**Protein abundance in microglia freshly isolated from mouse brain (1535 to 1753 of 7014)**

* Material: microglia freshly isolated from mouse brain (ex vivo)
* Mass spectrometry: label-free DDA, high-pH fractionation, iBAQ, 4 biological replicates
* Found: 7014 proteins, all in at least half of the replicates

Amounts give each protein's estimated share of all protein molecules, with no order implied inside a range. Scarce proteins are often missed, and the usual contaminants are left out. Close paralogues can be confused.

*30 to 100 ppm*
* ATP-binding cassette sub-family A member 9 (Abca9) [Q8K449]
* Putative protein-lysine deacylase ABHD14B (Abhd14b) [Q8VCR7]
* Protein ABHD15 (Abhd15) [Q5F2F2]
* Peroxisomal acyl-coenzyme A oxidase 3 (Acox3) [Q9EPL9]
* Long-chain-fatty-acid--CoA ligase 1 (Acsl1) [P41216]
* Beta-actin-like protein 2 (Actbl2) [Q8BFZ3]
* Alpha-actinin-1 (Actn1) [Q7TPR4]
* Aminoacylase-1 (Acy1) [Q99JW2]
* Adenylosuccinate lyase (Adsl) [P54822]
* GTP:AMP phosphotransferase AK3, mitochondrial (Ak3) [Q9WTP7]
* Succinate-semialdehyde dehydrogenase, mitochondrial (Aldh5a1) [Q8BWF0]
* Serine/threonine-protein phosphatase 6 regulatory ankyrin repeat subunit B (Ankrd44) [B2RXR6]
* AP-1 complex subunit mu-1 (Ap1m1) [P35585]
* Rho GTPase-activating protein 17 (Arhgap17) [Q3UIA2]
* Rho guanine nucleotide exchange factor 6 (Arhgef6) [Q8K4I3]
* AT-rich interactive domain-containing protein 1A (Arid1a) [A2BH40]
* ADP-ribosylation factor-like protein 6-interacting protein 1 (Arl6ip1) [Q9JKW0]
* Set1/Ash2 histone methyltransferase complex subunit ASH2 (Ash2l) [Q91X20]
* Atlastin-3 (Atl3) [Q91YH5]
* V-type proton ATPase subunit d 1 (Atp6v0d1) [P51863]
* Bromodomain-containing protein 4 (Brd4) [Q9ESU6]
* Cerebellin-1 (Cbln1) [Q9R171]
* 3-oxoacyl-[acyl-carrier-protein] reductase (Cbr4) [Q91VT4]
* Coiled-coil domain-containing protein 93 (Ccdc93) [Q7TQK5]
* CDP-diacylglycerol--inositol 3-phosphatidyltransferase (Cdipt) [Q8VDP6]
* Cyclin-dependent kinase 11B (Cdk11b) [P24788]
* Cyclin-dependent kinase 2-associated protein 1 (Cdk2ap1/Cdk2ap2) [O35207]
* CUGBP Elav-like family member 1 (Celf1) [P28659]
* Centrin-2 (Cetn2) [Q9R1K9]
* Charged multivesicular body protein 2a (Chmp2a) [Q9DB34]
* Clathrin interactor 1 (Clint1) [Q99KN9]
* Cap-specific mRNA (nucleoside-2'-O-)-methyltransferase 1 (Cmtr1) [Q9DBC3]
* CB1 cannabinoid receptor-interacting protein 1 (Cnrip1) [Q5M8N0]
* COMM domain-containing protein 1 (Commd1) [Q8K4M5]
* Coatomer subunit beta' (Copb2) [O55029]
* COP9 signalosome complex subunit 7a (Cops7a) [Q9CZ04]
* Coronin-7 (Coro7) [Q9D2V7]
* Cytochrome c oxidase subunit 5B, mitochondrial (Cox5b) [P19536]
* Carboxypeptidase E (Cpe) [Q00493]
* Cleavage and polyadenylation specificity factor subunit 3 (Cpsf3) [Q9QXK7]
* Pro-cathepsin H (Ctsh) [P49935]
* NADH-cytochrome b5 reductase 1 (Cyb5r1) [Q9DB73]
* Cytohesin-4 (Cyth4) [Q80YW0]
* Diacylglycerol lipase-beta (Daglb) [Q91WC9]
* DNA fragmentation factor subunit alpha (Dffa) [O54786]
* Dihydrolipoyllysine-residue acetyltransferase component of pyruvate dehydrogenase complex, mitochondrial (Dlat) [Q8BMF4]
* DnaJ homolog subfamily A member 1 (Dnaja1) [P63037]
* DnaJ homolog subfamily C member 3 (Dnajc3) [Q91YW3]
* DnaJ homolog subfamily C member 9 (Dnajc9) [Q91WN1]
* Dolichol-phosphate mannosyltransferase subunit 1 (Dpm1) [O70152]
* Cytoplasmic dynein 1 intermediate chain 2 (Dync1i2) [O88487]
* Dynein light chain 1, cytoplasmic (Dynll1) [P63168]
* Eukaryotic translation initiation factor 3 subunit C (Eif3c) [Q8R1B4]
* Eukaryotic translation initiation factor 3 subunit G (Eif3g) [Q9Z1D1]
* Eukaryotic translation initiation factor 3 subunit M (Eif3m) [Q99JX4]
* Eukaryotic translation initiation factor 4 gamma 1 (Eif4g1) [Q6NZJ6]
* ER membrane protein complex subunit 1 (Emc1) [Q8C7X2]
* Epsin-1 (Epn1) [Q80VP1]
* Exosome complex exonuclease RRP42 (Exosc7) [Q9D0M0]
* Protein FAM3C (Fam3c) [Q91VU0]
* RNA 2'-O-methyltransferase FBLL1 (Fbll1) [Q80WS3]
* Ferrochelatase, mitochondrial (Fech) [P22315]
* Pre-mRNA 3'-end-processing factor FIP1 (Fip1l1) [Q9D824]
* Protein farnesyltransferase/geranylgeranyltransferase type-1 subunit alpha (Fnta) [Q61239]
* RNA-binding protein FXR1 (Fxr1) [Q61584]
* Ras GTPase-activating protein-binding protein 2 (G3bp2) [P97379]
* Transcriptional repressor p66 alpha (Gatad2a) [Q8CHY6]
* Glutamine amidotransferase-like class 1 domain-containing protein 1 (Gatd1) [Q8BFQ8]
* Glial fibrillary acidic protein (Gfap) [P03995]
* Ganglioside GM2 activator (Gm2a) [Q60648]
* Guanine nucleotide-binding protein subunit alpha-13 (Gna13) [P27601]
* Guanine nucleotide-binding protein G(I)/G(S)/G(O) subunit gamma-12 (Gng12) [Q9DAS9]
* N-acetylglucosamine-6-sulfatase (Gns) [Q8BFR4]
* Glutathione S-transferase kappa 1 (Gstk1) [Q9DCM2]
* GTP-binding protein 4 (Gtpbp4) [Q99ME9]
* Beta-glucuronidase (Gusb) [P12265]
* H-2 class I histocompatibility antigen, D-B alpha chain (H2-D1) [P01899]
* Histidine--tRNA ligase, cytoplasmic (Hars1) [Q61035]
* Hydroxymethylglutaryl-CoA lyase, mitochondrial (Hmgcl) [P38060]
* Histone PARylation factor 1 (Hpf1) [Q8CFE2]
* Inactive hydroxysteroid dehydrogenase-like protein 1 (Hsdl1) [Q8BTX9]
* 17S U2 SnRNP complex component HTATSF1 (Htatsf1) [Q8BGC0]
* Interferon regulatory factor 8 (Irf8) [P23611]
* Integrin beta-1 (Itgb1) [P09055]
* Ragulator complex protein LAMTOR4 (Lamtor4) [Q8CF66]
* Lymphocyte cytosolic protein 2 (Lcp2) [Q60787]
* Lymphocyte antigen 86 (Ly86) [O88188]
* Transcription factor MafG (Mafg) [O54790]
* Lysosomal alpha-mannosidase (Man2b1) [O09159]
* Microtubule-associated protein RP/EB family member 2 (Mapre2) [Q8R001]
* Methyl-CpG-binding domain protein 3 (Mbd3) [Q9Z2D8]
* Membrane-bound acylglycerophosphatidylinositol O-acyltransferase MBOAT7 (Mboat7) [Q8CHK3]
* Magnesium-dependent phosphatase 1 (Mdp1) [Q9D967]
* Microfibrillar-associated protein 1B (Mfap1b/Mfap1a) [C0HKD9]
* Methylated-DNA--protein-cysteine methyltransferase (Mgmt) [P26187]
* ER membrane protein complex subunit 5 (Mmgt1) [Q8K273]
* MORC family CW-type zinc finger protein 3 (Morc3) [F7BJB9]
* Mitochondrial pyruvate carrier 2 (Mpc2) [Q9D023]
* mRNA turnover protein 4 homolog (Mrto4) [Q9D0I8]
* Metastasis-associated protein MTA1 (Mta1) [Q8K4B0]
* Neutrophil cytosol factor 4 (Ncf4) [P97369]
* NADH dehydrogenase [ubiquinone] 1 beta subcomplex subunit 7 (Ndufb7) [Q9CR61]
* NADH dehydrogenase [ubiquinone] iron-sulfur protein 4, mitochondrial (Ndufs4) [Q9CXZ1]
* NADH dehydrogenase [ubiquinone] flavoprotein 2, mitochondrial (Ndufv2) [Q9D6J6]
* Deaminated glutathione amidase (Nit1) [Q8VDK1]
* Omega-amidase NIT2 (Nit2) [Q9JHW2]
* 28S rRNA (cytosine-C(5))-methyltransferase (Nop2) [Q922K7]
* Nucleoplasmin-3 (Npm3) [Q9CPP0]
* Glucocorticoid receptor (Nr3c1) [P06537]
* 5'(3')-deoxyribonucleotidase, cytosolic type (Nt5c) [Q9JM14]
* Nucleoporin 205 (Nup205) [A0A0J9YUD5]
* Nuclear RNA export factor 1 (Nxf1) [Q99JX7]
* P2X purinoceptor 7 (P2rx7) [Q9Z1M0]
* Peroxisomal N(1)-acetyl-spermine/spermidine oxidase (Paox) [Q8C0L6]
* Propionyl-CoA carboxylase alpha chain, mitochondrial (Pcca) [Q91ZA3]
* Propionyl-CoA carboxylase beta chain, mitochondrial (Pccb) [Q99MN9]
* Pescadillo homolog (Pes1) [Q9EQ61]
* Prefoldin subunit 6 (Pfdn6) [Q03958]
* Peptidyl-prolyl cis-trans isomerase NIMA-interacting 4 (Pin4) [Q9CWW6]
* PITH domain-containing protein 1 (Pithd1) [Q8BWR2]
* Phospholipase A-2-activating protein (Plaa) [P27612]
* 1-phosphatidylinositol 4,5-bisphosphate phosphodiesterase gamma-2 (Plcg2) [Q8CIH5]
* Serum paraoxonase/arylesterase 2 (Pon2) [Q62086]
* NADPH--cytochrome P450 reductase (Por) [P37040]
* Serine/threonine-protein phosphatase PP1-beta catalytic subunit (Ppp1cb) [P62141]
* Serine/threonine-protein phosphatase 6 regulatory subunit 1 (Ppp6r1) [Q7TSI3]
* Guanine nucleotide-exchange factor SEC12 (Preb) [Q9WUQ2]
* cAMP-dependent protein kinase type II-alpha regulatory subunit (Prkar2a) [P12367]
* Interferon-inducible double-stranded RNA-dependent protein kinase activator A (Prkra) [Q9WTX2]
* Ribose-phosphate pyrophosphokinase 1 (Prps1) [Q9D7G0]
* PC4 and SFRS1-interacting protein (Psip1) [Q99JF8]
* 26S proteasome non-ATPase regulatory subunit 5 (Psmd5) [Q8BJY1]
* Protein tyrosine phosphatase type IVA 2 (Ptp4a2) [O70274]
* Paxillin (Pxn) [Q8VI36]
* Pyrroline-5-carboxylate reductase 2 (Pycr2) [Q922Q4]
* Prenylated Rab acceptor protein 1 (Rabac1) [Q9Z0S9]
* Retinoblastoma-binding protein 5 (Rbbp5) [Q8BX09]
* RNA-binding protein 12 (Rbm12) [Q8R4X3]
* Reticulocalbin-2 (Rcn2) [Q8BP92]
* E3 ubiquitin-protein ligase RING2 (Rnf2) [Q9CQJ4]
* Protein XRP2 (Rp2) [Q9EPK2]
* Ribosomal protein S6 kinase alpha-4 (Rps6ka4) [Q9Z2B9]
* RNA 3'-terminal phosphate cyclase (RtcA) [Q9D7H3]
* Protein S100-A13 (S100a13) [P97352]
* SAM and SH3 domain-containing protein 3 (Sash3) [Q8K352]
* Succinate dehydrogenase cytochrome b560 subunit, mitochondrial (Sdhc) [Q9CZB0]
* Protein transport protein Sec23A (Sec23a) [Q01405]
* Paired amphipathic helix protein Sin3a (Sin3a) [Q60520]
* Electrogenic aspartate/glutamate antiporter SLC25A12, mitochondrial (Slc25a12) [Q8BH59]
* Solute carrier family 2, facilitated glucose transporter member 5 (Slc2a5) [Q9WV38]
* SWI/SNF-related matrix-associated actin-dependent regulator of chromatin subfamily A member 2 (Smarca2) [Q6DIC0]
* Synaptosomal-associated protein 23 (Snap23) [O09044]
* Alpha-synuclein (Snca) [O55042]
* Transcription factor PU.1 (Spi1) [P17433]
* Signal transducer and activator of transcription 3 (Stat3) [P42227]
* Serine/threonine-protein kinase 4 (Stk4) [Q9JI11]
* Syntaxin-12 (Stx12) [Q9ER00]
* F-box-like/WD repeat-containing protein TBL1XR1 (Tbl1xr1) [Q8BHJ5]
* Telomeric repeat-binding factor 2-interacting protein 1 (Terf2ip) [Q91VL8]
* THO complex subunit 2 (Thoc2) [B1AZI6]
* TIP41-like protein (Tiprl) [Q8BH58]
* Transmembrane emp24 domain-containing protein 5 (Tmed5) [Q9CXE7]
* Tumor necrosis factor alpha-induced protein 8 (Tnfaip8) [Q921Z5]
* Transformer-2 protein homolog alpha (Tra2a) [Q6PFR5]
* tRNA (adenine(58)-N(1))-methyltransferase catalytic subunit TRMT61A (Trmt61a) [Q80XC2]
* CCA tRNA nucleotidyltransferase 1, mitochondrial (Trnt1) [Q8K1J6]
* Tumor susceptibility gene 101 protein (Tsg101) [Q61187]
* Translin-associated protein X (Tsnax) [Q9QZE7]
* Ubiquitin-conjugating enzyme E2 variant 2 (Ube2v2) [Q9D2M8]
* Ubiquitin-conjugating enzyme E2 Z (Ube2z) [Q3UE37]
* Ubiquitin carboxyl-terminal hydrolase isozyme L1 (Uchl1) [Q9R0P9]
* Uridine-cytidine kinase 1 (Uck1) [P52623]
* Upstream stimulatory factor 2 (Usf2) [Q64705]
* Vacuolar protein-sorting-associated protein 25 (Vps25) [Q9CQ80]
* Vacuolar protein sorting-associated protein 4B (Vps4b) [P46467]
* Tryptophan--tRNA ligase, cytoplasmic (Wars1) [P32921]
* Actin nucleation-promoting factor WAS (Was) [P70315]
* WD repeat-containing protein 18 (Wdr18) [Q4VBE8]
* Zinc finger CCCH domain-containing protein 18 (Zc3h18) [Q0P678]

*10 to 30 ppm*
* Complex I assembly factor ACAD9, mitochondrial (Acad9) [Q8JZN5]
* Alkyldihydroxyacetonephosphate synthase, peroxisomal (Agps) [Q8C0I1]
* AP-1 complex subunit gamma-1 (Ap1g1) [P22892]
* Lipid droplet-regulating VLDL assembly factor AUP1 (Aup1) [P70295]
* BRO1 domain-containing protein BROX (Brox) [Q8K2Q7]
* Nuclear nucleic acid-binding protein C1D (C1d) [O35473]
* Coiled-coil domain-containing protein 124 (Ccdc124) [Q9D8X2]
* Cysteine and histidine-rich domain-containing protein 1 (Chordc1) [Q9D1P4]
* Alpha-crystallin B chain (Cryab) [P23927]
* Derlin-1 (Derl1) [Q99J56]
* DnaJ homolog subfamily C member 5 (Dnajc5) [P60904]
* tRNA-dihydrouridine(47) synthase [NAD(P)(+)]-like (Dus3l) [Q91XI1]
* Bis(5'-adenosyl)-triphosphatase (Fhit) [O89106]
* Lysosomal acid glucosylceramidase (Gba1) [P17439]
* Guanine nucleotide-binding protein G(i) subunit alpha-3 (Gnai3) [Q9DC51]
* Glucosamine-6-phosphate deaminase 2 (Gnpda2) [Q9CRC9]
* Golgin subfamily A member 5 (Golga5) [Q9QYE6]
* Glutathione S-transferase A4 (Gsta4) [P24472]
* Interferon regulatory factor 5 (Irf5) [P56477]
* Lysine--tRNA ligase (Kars1) [Q99MN1]
* Methionine-R-sulfoxide reductase B2, mitochondrial (Msrb2) [Q78J03]
* Uridine diphosphate glucose pyrophosphatase NUDT14 (Nudt14) [Q9D142]
* Nuclear pore complex protein Nup133 (Nup133) [Q8R0G9]
* Nucleoporin Nup43 (Nup43) [P59235]
* NTF2-related export protein 2 (Nxt2) [Q3UNA4]
* tRNA N6-adenosine threonylcarbamoyltransferase (Osgep) [Q8BWU5]
* Gamma-parvin (Parvg) [Q9ERD8]
* Protein phosphatase 1F (Ppm1f) [Q8CGA0]
* Serine/threonine-protein phosphatase 5 (Ppp5c) [Q60676]
* PSME3-interacting protein (Psme3ip1) [Q91WE2]
* Regulation of nuclear pre-mRNA domain-containing protein 1A (Rprd1a) [Q8VDS4]
* Splicing factor 3B subunit 5 (Sf3b5) [Q923D4]
* Mitochondrial glutamate carrier 2 (Slc25a18) [Q9DB41]
* Solute carrier organic anion transporter family member 2B1 (Slco2b1) [Q8BXB6]
* Spectrin alpha chain, non-erythrocytic 1 (Sptan1) [P16546]
* Surfeit locus protein 4 (Surf4) [Q64310]
* TATA box-binding protein-like 1 (Tbpl1) [P62340]
* THO complex subunit 5 homolog (Thoc5) [Q8BKT7]
* Vinculin (Vcl) [Q64727]
* Protein YIF1B (Yif1b) [Q9CX30]